# Drosophila melanogaster Dmel\CG17224, FI09636p

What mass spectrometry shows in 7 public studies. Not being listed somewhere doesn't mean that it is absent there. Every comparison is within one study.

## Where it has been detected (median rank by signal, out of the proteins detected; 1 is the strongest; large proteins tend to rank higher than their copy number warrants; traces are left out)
S2R+ cells: no. 1800 of 4200 (1 study)
head: no. 2300 of 5100 (2 studies, 1600 to 3000)
testis: no. 2700 of 5700 (1 study)
prepupa: no. 3800 of 6900 (1 study)
larva: no. 3300 of 5100 (2 studies, 3200 to 3400)

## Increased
dissected guts of adult male Drosophila melanogaster; P. entomophila infection (6 h) vs uninfected: 1.5× (n=5)

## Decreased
fat body of third instar Drosophila melanogaster larvae; POLγ exonuclease-deficient mtDNA mutator vs tamas wild-type control: 2.9× (n=4)